Acetyl-CoA acetyltransferase (erg10), Schizosaccharomyces pombe

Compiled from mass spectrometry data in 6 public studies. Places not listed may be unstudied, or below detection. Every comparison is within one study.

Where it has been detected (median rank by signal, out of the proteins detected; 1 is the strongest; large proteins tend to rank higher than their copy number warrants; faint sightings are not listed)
• cultured cells  rank 180 of 1800 (4 studies, 77 to 230)

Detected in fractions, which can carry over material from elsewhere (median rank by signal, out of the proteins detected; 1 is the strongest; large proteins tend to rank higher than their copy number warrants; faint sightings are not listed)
• cultured cells, culture medium  rank 54 of 2800 (1 study)

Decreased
• phosphate-free medium for 24 h vs before starvation [Schizosaccharomyces pombe whole-cell lysates]: 1.6-fold